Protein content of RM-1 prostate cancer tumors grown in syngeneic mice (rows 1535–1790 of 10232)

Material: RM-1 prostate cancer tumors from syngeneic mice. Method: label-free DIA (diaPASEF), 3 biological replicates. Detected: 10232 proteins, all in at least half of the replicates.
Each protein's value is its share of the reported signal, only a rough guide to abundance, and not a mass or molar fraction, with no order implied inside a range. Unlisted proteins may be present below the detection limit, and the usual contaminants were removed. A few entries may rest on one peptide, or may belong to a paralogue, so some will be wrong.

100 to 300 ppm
gene,name
Adam10,Disintegrin and metalloproteinase domain-containing protein 10
Agk,"Acylglycerol kinase, mitochondrial"
Aifm1,"Apoptosis-inducing factor 1, mitochondrial"
Bag2,BAG family molecular chaperone regulator 2
Bag6,Large proline-rich protein BAG6
Ccar2,Cell cycle and apoptosis regulator protein 2
Cdipt,CDP-diacylglycerol--inositol 3-phosphatidyltransferase
Cisd1,CDGSH iron-sulfur domain-containing protein 1
Cnpy4,Protein canopy homolog 4
Cope,Coatomer subunit epsilon
Cops3,COP9 signalosome complex subunit 3
Cox7b,"Cytochrome c oxidase subunit 7B, mitochondrial"
Dnajb1,DnaJ homolog subfamily B member 1
Ebna1bp2,Probable rRNA-processing protein EBP2
Hat1,Histone acetyltransferase type B catalytic subunit
Ifi205a,Interferon-activable protein 205-A
Ik,Protein Red
Inf2,Inverted formin-2
Kif2a,Kinesin-like protein KIF2A
Lsp1,Lymphocyte-specific protein 1
M6pr,Cation-dependent mannose-6-phosphate receptor
Mtarc2,Mitochondrial amidoxime reducing component 2
Mtnd1,NADH-ubiquinone oxidoreductase chain 1
Naa10,N-alpha-acetyltransferase 10
Ndufb4,NADH dehydrogenase [ubiquinone] 1 beta subcomplex subunit 4
Nmi,N-myc-interactor
Nup50,Nuclear pore complex protein Nup50
Oasl1,2'-5'-oligoadenylate synthase-like protein 1
Padi4,Protein-arginine deiminase type-4
Pgm2,Phosphopentomutase
Pgp,Glycerol-3-phosphate phosphatase
Pitpna,Phosphatidylinositol transfer protein alpha isoform
Ppme1,Protein phosphatase methylesterase 1
Ppp1cb,Serine/threonine-protein phosphatase PP1-beta catalytic subunit
Rhot1,Mitochondrial Rho GTPase 1
Sh3kbp1,SH3 domain-containing kinase-binding protein 1
Shmt1,"Serine hydroxymethyltransferase, cytosolic"
Ssrp1,FACT complex subunit SSRP1
Stt3b,Dolichyl-diphosphooligosaccharide--protein glycosyltransferase subunit STT3B
Stub1,E3 ubiquitin-protein ligase CHIP
Tigd5,Tigger transposable element derived 5
Tmed4,Transmembrane emp24 domain-containing protein 4
Tmx4,Thioredoxin-related transmembrane protein 4
Tuba4a,Tubulin alpha-4A chain
Txndc12,Thioredoxin domain-containing protein 12
U2af1l4,Splicing factor U2AF 26 kDa subunit
Ubqln2,Ubiquilin-2
Utp18,U3 small nucleolar RNA-associated protein 18 homolog
Vbp1,Prefoldin subunit 3
Washc5,WASH complex subunit 5

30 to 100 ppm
gene,protein_name
Aacs,Acetoacetyl-CoA synthetase
Acadsb,"Short/branched chain specific acyl-CoA dehydrogenase, mitochondrial"
Acat2,"Acetyl-CoA acetyltransferase, cytosolic"
Acp6,Lysophosphatidic acid phosphatase type 6
Acsl5,Long-chain-fatty-acid--CoA ligase 5
Actg2,"Actin, gamma-enteric smooth muscle"
Adsl,Adenylosuccinate lyase
Ag2,Uncharacterized protein C11orf96 homolog
Ago2,Protein argonaute-2
Agpat1,1-acyl-sn-glycerol-3-phosphate acyltransferase alpha
Aimp2,Aminoacyl tRNA synthase complex-interacting multifunctional protein 2
Akap8,A-kinase anchor protein 8
Akr1b8,Aldose reductase-related protein 2
Ambp,Protein AMBP
Arfgap1,ADP-ribosylation factor GTPase-activating protein 1
Arglu1,Arginine and glutamate-rich protein 1
Arhgef1,Rho guanine nucleotide exchange factor 1
Asap2,"Arf-GAP with SH3 domain, ANK repeat and PH domain-containing protein 2"
Blvrb,Flavin reductase (NADPH)
Brix1,Ribosome biogenesis protein BRX1 homolog
Brpf1,Peregrin
Btf3,Transcription factor BTF3
Cabs1,Calcium-binding and spermatid-specific protein 1
Cd47,Leukocyte surface antigen CD47
Cda,Cytidine deaminase
Chmp5,Charged multivesicular body protein 5
Chtop,Chromatin target of PRMT1 protein
Coasy,Bifunctional coenzyme A synthase
Col4a1,Collagen alpha-1(IV) chain
Comt,Catechol O-methyltransferase
Cp,Ceruloplasmin
Cpsf1,Cleavage and polyadenylation specificity factor subunit 1
Cpsf3,Cleavage and polyadenylation specificity factor subunit 3
Ctsa,Lysosomal protective protein
Cybc1,Cytochrome b-245 chaperone 1
Dbnl,Drebrin-like protein
Dcps,m7GpppX diphosphatase
Dctn2,Dynactin subunit 2
Ddi2,Protein DDI1 homolog 2
Dhcr7,7-dehydrocholesterol reductase
Dhrs7b,Dehydrogenase/reductase SDR family member 7B
Dis3,Exosome complex exonuclease RRP44
Dnaja4,DnaJ homolog subfamily A member 4
Dnajc7,DnaJ homolog subfamily C member 7
Dnmt1,DNA (cytosine-5)-methyltransferase 1
Dync1i2,Cytoplasmic dynein 1 intermediate chain 2
Ebp,"3-beta-hydroxysteroid-Delta(8),Delta(7)-isomerase"
Eci1,"Enoyl-CoA delta isomerase 1, mitochondrial"
Ecpas,Proteasome adapter and scaffold protein ECM29
Eef1e1,Eukaryotic translation elongation factor 1 epsilon-1
Ehd1,EH domain-containing protein 1
Eif2ak4,eIF-2-alpha kinase GCN2
Eif4b,Eukaryotic translation initiation factor 4B
Ercc3,General transcription and DNA repair factor IIH helicase/translocase subunit XPB
Exosc6,Exosome complex component MTR3
F13a1,Coagulation factor XIII A chain
Fam162a,Protein FAM162A
Fam50a,Protein FAM50A
Farsa,Phenylalanine--tRNA ligase alpha subunit
Fcgrt,IgG receptor FcRn large subunit p51
Fkbp9,Peptidyl-prolyl cis-trans isomerase FKBP9
Flii,Protein flightless-1 homolog
Galnt11,Polypeptide N-acetylgalactosaminyltransferase 11
Gfpt1,Glutamine--fructose-6-phosphate aminotransferase [isomerizing] 1
Gna13,Guanine nucleotide-binding protein subunit alpha-13
Grwd1,Glutamate-rich WD repeat-containing protein 1
Gspt1,Eukaryotic peptide chain release factor GTP-binding subunit ERF3A
Gstm3,Glutathione S-transferase Mu 3
Hexb,Beta-hexosaminidase subunit beta
Hgs,Hepatocyte growth factor-regulated tyrosine kinase substrate
Hnrnph2,Heterogeneous nuclear ribonucleoprotein H2
Hspa13,Heat shock 70 kDa protein 13
Hspa14,Heat shock 70 kDa protein 14
Htra2,"Serine protease HTRA2, mitochondrial"
Ighg1,Ig gamma-1 chain C region secreted form
Ist1,IST1 homolog
Itpr3,"Inositol 1,4,5-trisphosphate-gated calcium channel ITPR3"
Junb,Transcription factor JunB
Kpna4,Importin subunit alpha-3
Lamtor3,Ragulator complex protein LAMTOR3
Ldah,Lipid droplet-associated hydrolase
Lemd2,LEM domain-containing protein 2
Lima1,LIM domain and actin-binding protein 1
Lrpap1,Alpha-2-macroglobulin receptor-associated protein
Lrrc47,Leucine-rich repeat-containing protein 47
Lsm6,U6 snRNA-associated Sm-like protein LSm6
Luc7l,Putative RNA-binding protein Luc7-like 1
Lyar,Cell growth-regulating nucleolar protein
Magt1,Dolichyl-diphosphooligosaccharide--protein glycosyltransferase subunit MAGT1
Mak16,Protein MAK16 homolog
Man1a2,"Mannosyl-oligosaccharide 1,2-alpha-mannosidase IB"
Map1b,Microtubule-associated protein 1B
Marcks,Myristoylated alanine-rich C-kinase substrate
Mbnl2,Muscleblind-like protein 2
Mrpl21,Large ribosomal subunit protein bL21m
Mrpl22,Large ribosomal subunit protein uL22m
Mrpl35,Large ribosomal subunit protein bL35m
Mrpl38,Large ribosomal subunit protein mL38
Mrpl46,Large ribosomal subunit protein mL46
Mrpl9,Large ribosomal subunit protein bL9m
Mrps15,Small ribosomal subunit protein uS15m
Mrps22,Small ribosomal subunit protein mS22
Mrps27,Small ribosomal subunit protein mS27
Mrps6,Small ribosomal subunit protein bS6m
Msto1,Protein misato homolog 1
Mta3,Metastasis-associated protein MTA3
Mtrex,Exosome RNA helicase MTR4
Myh4,Myosin-4
Nat10,RNA cytidine acetyltransferase
Nceh1,Neutral cholesterol ester hydrolase 1
Ndufb6,NADH dehydrogenase [ubiquinone] 1 beta subcomplex subunit 6
Ndufb8,"NADH dehydrogenase [ubiquinone] 1 beta subcomplex subunit 8, mitochondrial"
Nfu1,"NFU1 iron-sulfur cluster scaffold homolog, mitochondrial"
Nhp2,H/ACA ribonucleoprotein complex subunit 2
Nip7,60S ribosome subunit biogenesis protein NIP7 homolog
Nit2,Omega-amidase NIT2
Noc2l,Nucleolar complex protein 2 homolog
Nrdc,Nardilysin
Nsa2,Ribosome biogenesis protein NSA2 homolog
Nup160,Nuclear pore complex protein Nup160
Nup35,Nucleoporin NUP35
Nup88,Nuclear pore complex protein Nup88
Nxf1,Nuclear RNA export factor 1
Oxsr1,Serine/threonine-protein kinase OSR1
P4ha2,Prolyl 4-hydroxylase subunit alpha-2
Parp1,Poly [ADP-ribose] polymerase 1
Pcmt1,Protein-L-isoaspartate(D-aspartate) O-methyltransferase
Pdhx,"Pyruvate dehydrogenase protein X component, mitochondrial"
Pdk3,"[Pyruvate dehydrogenase (acetyl-transferring)] kinase isozyme 3, mitochondrial"
Pex14,Peroxisomal membrane protein PEX14
Pfas,Phosphoribosylformylglycinamidine synthase
Pfdn5,Prefoldin subunit 5
Pfkm,"ATP-dependent 6-phosphofructokinase, muscle type"
Phlpp2,PH domain leucine-rich repeat-containing protein phosphatase 2
Pi4ka,Phosphatidylinositol 4-kinase alpha
Pigs,GPI-anchor transamidase component PIGS
Pitpnb,Phosphatidylinositol transfer protein beta isoform
Plaa,Phospholipase A-2-activating protein
Plgrkt,Plasminogen receptor (KT)
Plrg1,Pleiotropic regulator 1
Pno1,RNA-binding protein PNO1
Poldip2,Polymerase delta-interacting protein 2
Polr2b,DNA-directed RNA polymerase II subunit RPB2
Polr2f,"DNA-directed RNA polymerases I, II, and III subunit RPABC2"
Pom121,Nuclear envelope pore membrane protein POM 121
Ppp2ca,Serine/threonine-protein phosphatase 2A catalytic subunit alpha isoform
Ppt1,Palmitoyl-protein thioesterase 1
Prc1,Protein regulator of cytokinesis 1
Psap,Prosaposin
Ptgs1,Prostaglandin G/H synthase 1
Pum2,Pumilio homolog 2
Pycr1,"Pyrroline-5-carboxylate reductase 1, mitochondrial"
Rad21,Double-strand-break repair protein rad21 homolog
Rad23a,UV excision repair protein RAD23 homolog A
Rala,Ras-related protein Ral-A
Rbm17,Splicing factor 45
Rcc1,Regulator of chromosome condensation
Rdh11,Retinol dehydrogenase 11
Rigi,Antiviral innate immune response receptor RIG-I
Rock2,Rho-associated protein kinase 2
Rpl7l1,Large ribosomal subunit protein uL30-like 1
S100a11,Protein S100-A11
Sart3,"Spliceosome associated factor 3, U4/U6 recycling protein"
Scaf8,SR-related and CTD-associated factor 8
Sepsecs,O-phosphoseryl-tRNA(Sec) selenium transferase
Sgta,Small glutamine-rich tetratricopeptide repeat-containing protein alpha
Slc25a17,Peroxisomal membrane protein PMP34
Slc35b2,Adenosine 3'-phospho 5'-phosphosulfate transporter 1
Smarcb1,SWI/SNF-related matrix-associated actin-dependent regulator of chromatin subfamily B member 1
Smarcd2,SWI/SNF-related matrix-associated actin-dependent regulator of chromatin subfamily D member 2
Sms,Spermine synthase
Sparc,SPARC
Spr,Sepiapterin reductase
Sptb,"Spectrin beta chain, erythrocytic"
Srrm1,Serine/arginine repetitive matrix protein 1
Stx12,Syntaxin-12
Stx7,Syntaxin-7
Stxbp3,Syntaxin-binding protein 3
Supt16h,FACT complex subunit SPT16
Supt5h,Transcription elongation factor SPT5
Tars2,"Threonine--tRNA ligase, mitochondrial"
Tes,Testin
Thoc1,THO complex subunit 1
Thy1,Thy-1 membrane glycoprotein
Timm44,Mitochondrial import inner membrane translocase subunit TIM44
Tmco1,Calcium load-activated calcium channel
Tmem214,Transmembrane protein 214
Trim16,Tripartite motif-containing protein 16
Trnt1,"CCA tRNA nucleotidyltransferase 1, mitochondrial"
Tyw1,S-adenosyl-L-methionine-dependent tRNA 4-demethylwyosine synthase TYW1
Ube2z,Ubiquitin-conjugating enzyme E2 Z
Ubl5,Ubiquitin-like protein 5
Uchl5,Ubiquitin carboxyl-terminal hydrolase isozyme L5
Ufm1,Ubiquitin-fold modifier 1
Usp7,Ubiquitin carboxyl-terminal hydrolase 7
Usp9x,Ubiquitin carboxyl-terminal hydrolase 9X
Vasp,Vasodilator-stimulated phosphoprotein
Vav1,Proto-oncogene vav
Wasf2,Actin-binding protein WASF2
Wdr12,Ribosome biogenesis protein WDR12
Wdr3,WD repeat-containing protein 3
Wdr77,Methylosome protein WDR77
Xab2,Pre-mRNA-splicing factor SYF1
Xrcc5,X-ray repair cross-complementing protein 5
Yipf5,Protein YIPF5
Zcchc9,Zinc finger CCHC domain-containing protein 9